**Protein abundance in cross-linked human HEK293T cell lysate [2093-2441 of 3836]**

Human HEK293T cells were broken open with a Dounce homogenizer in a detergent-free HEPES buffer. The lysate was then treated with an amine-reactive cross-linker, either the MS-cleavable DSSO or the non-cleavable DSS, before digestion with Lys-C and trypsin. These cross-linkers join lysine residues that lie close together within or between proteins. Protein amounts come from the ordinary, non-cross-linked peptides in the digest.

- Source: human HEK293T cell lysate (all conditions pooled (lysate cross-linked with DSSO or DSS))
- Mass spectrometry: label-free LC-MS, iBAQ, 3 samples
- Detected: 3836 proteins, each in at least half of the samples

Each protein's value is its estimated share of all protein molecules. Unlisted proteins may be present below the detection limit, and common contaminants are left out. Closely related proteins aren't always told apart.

2093. CDK11A/CDK11B | 17 ppm
2094. AQR | 17 ppm
2095. SLC7A6OS | 17 ppm
2096. EIPR1 | 17 ppm
2097. IRF2BP1 | 17 ppm
2098. YRDC | 17 ppm
2099. ATP5IF1 | 16 ppm
2100. HIRIP3 | 16 ppm
2101. AACS | 16 ppm
2102. SKP2 | 16 ppm
2103. GEMIN8 | 16 ppm
2104. UBL7 | 16 ppm
2105. RNMT | 16 ppm
2106. CSTF3 | 16 ppm
2107. ZC3H4 | 16 ppm
2108. COG8 | 16 ppm
2109. MSH6 | 16 ppm
2110. ETFA | 16 ppm
2111. KNOP1 | 16 ppm
2112. METTL13 | 16 ppm
2113. TATDN1 | 16 ppm
2114. STXBP2 | 16 ppm
2115. NUBP1 | 16 ppm
2116. P4HA1 | 16 ppm
2117. SCFD1 | 16 ppm
2118. CTU2 | 16 ppm
2119. NSDHL | 16 ppm
2120. SCYL1 | 16 ppm
2121. NOP53 | 16 ppm
2122. RRM2B | 16 ppm
2123. DHX29 | 16 ppm
2124. TMED9 | 16 ppm
2125. ZWILCH | 16 ppm
2126. KEAP1 | 16 ppm
2127. PIP4K2C | 16 ppm
2128. DHX30 | 16 ppm
2129. KLC4 | 16 ppm
2130. POLR1B | 16 ppm
2131. ZNHIT6 | 16 ppm
2132. NOP14 | 16 ppm
2133. NANP | 16 ppm
2134. TIAL1 | 16 ppm
2135. DCUN1D1 | 16 ppm
2136. HEXB | 16 ppm
2137. ERLIN2 | 16 ppm
2138. SERPINB1 | 15 ppm
2139. FAF2 | 15 ppm
2140. GBE1 | 15 ppm
2141. REEP5 | 15 ppm
2142. DTD1 | 15 ppm
2143. SLX9 | 15 ppm
2144. TRIP10 | 15 ppm
2145. DNAAF10 | 15 ppm
2146. PSMG4 | 15 ppm
2147. TOE1 | 15 ppm
2148. STAMBP | 15 ppm
2149. MTMR1 | 15 ppm
2150. TRAPPC5 | 15 ppm
2151. ASB6 | 15 ppm
2152. FTSJ3 | 15 ppm
2153. FTH1 | 15 ppm
2154. UGGT1 | 15 ppm
2155. NOL9 | 15 ppm
2156. METTL2A/METTL2B | 15 ppm
2157. RAB3GAP2 | 15 ppm
2158. RTF2 | 15 ppm
2159. MKLN1 | 15 ppm
2160. WDR48 | 15 ppm
2161. CTR9 | 15 ppm
2162. AP2A1 | 15 ppm
2163. CAND2 | 15 ppm
2164. SDAD1 | 15 ppm
2165. EHD1 | 15 ppm
2166. NUDT9 | 15 ppm
2167. PPP2R5C | 15 ppm
2168. PDLIM5 | 15 ppm
2169. ABCF3 | 15 ppm
2170. ARPIN | 15 ppm
2171. WDR4 | 15 ppm
2172. ILK | 15 ppm
2173. NUDCD3 | 15 ppm
2174. GPSM1 | 15 ppm
2175. TSEN34 | 15 ppm
2176. EPB41 | 15 ppm
2177. DDX41 | 15 ppm
2178. MAGED1 | 15 ppm
2179. CYB5A | 15 ppm
2180. RBM28 | 14 ppm
2181. CENPH | 14 ppm
2182. CRNKL1 | 14 ppm
2183. RRS1 | 14 ppm
2184. DDX56 | 14 ppm
2185. TRMT1L | 14 ppm
2186. TM9SF2 | 14 ppm
2187. TTI2 | 14 ppm
2188. GNPNAT1 | 14 ppm
2189. EAPP | 14 ppm
2190. RNF214 | 14 ppm
2191. VPS51 | 14 ppm
2192. RAB2A/RAB2B | 14 ppm
2193. SKIC2 | 14 ppm
2194. ZNF598 | 14 ppm
2195. PPT1 | 14 ppm
2196. FBXO38 | 14 ppm
2197. DFFB | 14 ppm
2198. ANKMY2 | 14 ppm
2199. EML2 | 14 ppm
2200. LEO1 | 14 ppm
2201. KCMF1 | 14 ppm
2202. BAG5 | 14 ppm
2203. GLTP | 14 ppm
2204. CDC34 | 14 ppm
2205. COMMD4 | 14 ppm
2206. CPSF7 | 14 ppm
2207. THOC5 | 14 ppm
2208. EXOC4 | 14 ppm
2209. DHRS11 | 14 ppm
2210. LRPAP1 | 14 ppm
2211. POLR1A | 14 ppm
2212. MID1 | 14 ppm
2213. TXNL4A | 14 ppm
2214. UBE4B | 14 ppm
2215. ATP5F1A | 14 ppm
2216. ESS2 | 14 ppm
2217. VAPA | 14 ppm
2218. SSNA1 | 14 ppm
2219. DICER1 | 14 ppm
2220. TTI1 | 14 ppm
2221. COLGALT1 | 14 ppm
2222. CEP170 | 14 ppm
2223. AFDN | 14 ppm
2224. FBXO30 | 14 ppm
2225. TIMELESS | 14 ppm
2226. L3HYPDH | 14 ppm
2227. NT5C2 | 14 ppm
2228. AP3S2 | 14 ppm
2229. ESYT1 | 14 ppm
2230. RNF7 | 14 ppm
2231. KDM1A | 14 ppm
2232. EYA3 | 14 ppm
2233. HAGH | 14 ppm
2234. ADAR | 14 ppm
2235. PDHB | 14 ppm
2236. PPWD1 | 14 ppm
2237. OIP5 | 14 ppm
2238. TAF9B/TAF9 | 14 ppm
2239. BICD2 | 14 ppm
2240. RABEPK | 14 ppm
2241. NUP54 | 14 ppm
2242. GET4 | 14 ppm
2243. PRKCA | 14 ppm
2244. OSBPL11 | 13 ppm
2245. GOLGA3 | 13 ppm
2246. HACD3 | 13 ppm
2247. HMGB3 | 13 ppm
2248. POLR3H | 13 ppm
2249. RCC1 | 13 ppm
2250. PRPF40A | 13 ppm
2251. PAXX | 13 ppm
2252. EPS15L1 | 13 ppm
2253. WASF2 | 13 ppm
2254. CHMP1A | 13 ppm
2255. POLR3F | 13 ppm
2256. MAP1S | 13 ppm
2257. CDK7 | 13 ppm
2258. SMG9 | 13 ppm
2259. FANCD2 | 13 ppm
2260. TSC22D2 | 13 ppm
2261. STK38L | 13 ppm
2262. TSEN54 | 13 ppm
2263. TACC3 | 13 ppm
2264. USP47 | 13 ppm
2265. CC2D1A | 13 ppm
2266. MAZ | 13 ppm
2267. SMARCAD1 | 13 ppm
2268. COG7 | 13 ppm
2269. HECTD3 | 13 ppm
2270. USP24 | 13 ppm
2271. NFKB1 | 13 ppm
2272. STRN | 13 ppm
2273. CSNK1A1 | 13 ppm
2274. FBLIM1 | 13 ppm
2275. LARP4B | 13 ppm
2276. FBXO21 | 13 ppm
2277. RPIA | 13 ppm
2278. EGLN1 | 13 ppm
2279. YJU2 | 13 ppm
2280. AKAP8L | 13 ppm
2281. HOOK3 | 13 ppm
2282. TRAF6 | 13 ppm
2283. TMCO1 | 13 ppm
2284. PPP2R2D | 13 ppm
2285. UBQLN4 | 13 ppm
2286. RPUSD2 | 13 ppm
2287. TBC1D9B | 13 ppm
2288. ATXN3 | 12 ppm
2289. ARFIP1 | 12 ppm
2290. DEK | 12 ppm
2291. PATL1 | 12 ppm
2292. POLE4 | 12 ppm
2293. FBXO7 | 12 ppm
2294. KIF21A | 12 ppm
2295. VRK1 | 12 ppm
2296. TFIP11 | 12 ppm
2297. RIOX2 | 12 ppm
2298. TP53I3 | 12 ppm
2299. SKIC3 | 12 ppm
2300. LMAN1 | 12 ppm
2301. CCNB1 | 12 ppm
2302. EEF2K | 12 ppm
2303. DLD | 12 ppm
2304. DPCD | 12 ppm
2305. INF2 | 12 ppm
2306. THOC2 | 12 ppm
2307. UBXN7 | 12 ppm
2308. CFAP36 | 12 ppm
2309. IFT46 | 12 ppm
2310. VPS4B | 12 ppm
2311. POLE | 12 ppm
2312. CLP1 | 12 ppm
2313. IRF2BP2 | 12 ppm
2314. HAUS4 | 12 ppm
2315. SEPHS2 | 12 ppm
2316. ISY1 | 12 ppm
2317. PXN | 12 ppm
2318. PRP4K | 12 ppm
2319. DCAF11 | 12 ppm
2320. WDR41 | 12 ppm
2321. TRAP1 | 12 ppm
2322. BLOC1S5 | 12 ppm
2323. CERT1 | 12 ppm
2324. DHX40 | 12 ppm
2325. VAC14 | 12 ppm
2326. HMCES | 12 ppm
2327. NCS1 | 12 ppm
2328. INPP1 | 12 ppm
2329. ABI1 | 11 ppm
2330. ACAT1 | 11 ppm
2331. IQGAP2 | 11 ppm
2332. AGAP3 | 11 ppm
2333. SCPEP1 | 11 ppm
2334. MOCS2 | 11 ppm
2335. CSRP2 | 11 ppm
2336. MEAK7 | 11 ppm
2337. DCAF1 | 11 ppm
2338. DDX50 | 11 ppm
2339. YTHDF1 | 11 ppm
2340. DDX24 | 11 ppm
2341. APMAP | 11 ppm
2342. MPHOSPH6 | 11 ppm
2343. KBTBD6 | 11 ppm
2344. RNF14 | 11 ppm
2345. RTN3 | 11 ppm
2346. ADA | 11 ppm
2347. GBF1 | 11 ppm
2348. CHEK2 | 11 ppm
2349. PRKCD | 11 ppm
2350. WDR55 | 11 ppm
2351. SRPRB | 11 ppm
2352. CALD1 | 11 ppm
2353. VPS37C | 11 ppm
2354. THOC6 | 11 ppm
2355. PHACTR4 | 11 ppm
2356. ANKRD54 | 11 ppm
2357. ALDH1B1 | 11 ppm
2358. SRPK2 | 11 ppm
2359. PSAP | 11 ppm
2360. BIRC6 | 11 ppm
2361. SCAMP4 | 11 ppm
2362. CCDC47 | 11 ppm
2363. EEFSEC | 11 ppm
2364. DPYSL4 | 11 ppm
2365. SEC63 | 11 ppm
2366. RBM27 | 11 ppm
2367. NKAP/NKAPL | 11 ppm
2368. ALDH1A2 | 10 ppm
2369. AMDHD2 | 10 ppm
2370. ARHGAP17 | 10 ppm
2371. AURKA | 10 ppm
2372. ASH2L | 10 ppm
2373. SCAF4 | 10 ppm
2374. CLASP2 | 10 ppm
2375. PELP1 | 10 ppm
2376. CHAF1B | 10 ppm
2377. FIP1L1 | 10 ppm
2378. RDH11 | 10 ppm
2379. TOLLIP | 10 ppm
2380. MACROD1 | 10 ppm
2381. PDS5A | 10 ppm
2382. CCDC85C | 10 ppm
2383. DHRS7 | 10 ppm
2384. UBAP2 | 10 ppm
2385. GFPT2 | 10 ppm
2386. HAUS8 | 10 ppm
2387. MAP2K6 | 10 ppm
2388. CNOT7 | 10 ppm
2389. CEP41 | 10 ppm
2390. ABCD3 | 10 ppm
2391. RPP14 | 10 ppm
2392. FOXK1 | 10 ppm
2393. DPH2 | 10 ppm
2394. PML | 10 ppm
2395. PSME4 | 9.9 ppm
2396. ALKBH5 | 9.9 ppm
2397. XIAP | 9.9 ppm
2398. BSDC1 | 9.9 ppm
2399. NUDT15 | 9.8 ppm
2400. OSBPL9 | 9.8 ppm
2401. PKN2 | 9.8 ppm
2402. SENP3 | 9.8 ppm
2403. ALAD | 9.8 ppm
2404. ATG7 | 9.8 ppm
2405. RBP1 | 9.8 ppm
2406. HPCAL1 | 9.7 ppm
2407. PFKFB2 | 9.7 ppm
2408. HEATR1 | 9.7 ppm
2409. DUS1L | 9.6 ppm
2410. C9orf40 | 9.6 ppm
2411. DAXX | 9.6 ppm
2412. GOLPH3 | 9.6 ppm
2413. DDRGK1 | 9.6 ppm
2414. RBIS | 9.6 ppm
2415. TECR | 9.6 ppm
2416. TSPYL1 | 9.5 ppm
2417. EPS15 | 9.5 ppm
2418. TBC1D23 | 9.5 ppm
2419. ASPSCR1 | 9.5 ppm
2420. PDCD11 | 9.5 ppm
2421. APBB1 | 9.5 ppm
2422. PPP4R3B | 9.4 ppm
2423. DDX10 | 9.4 ppm
2424. LIMA1 | 9.4 ppm
2425. SRA1 | 9.4 ppm
2426. LRBA | 9.4 ppm
2427. RRAGC/RRAGD | 9.4 ppm
2428. RRP15 | 9.4 ppm
2429. ASCC3 | 9.4 ppm
2430. TLE5 | 9.4 ppm
2431. CPVL | 9.4 ppm
2432. PDCL | 9.3 ppm
2433. STRN3 | 9.2 ppm
2434. XPO4 | 9.2 ppm
2435. SPDL1 | 9.2 ppm
2436. ZNG1B/ZNG1A/ZNG1E/… | 9.2 ppm
2437. COG6 | 9.2 ppm
2438. TOMM22 | 9.1 ppm
2439. DDAH2 | 9.1 ppm
2440. KIF3A | 9.1 ppm
2441. UBTF | 9.1 ppm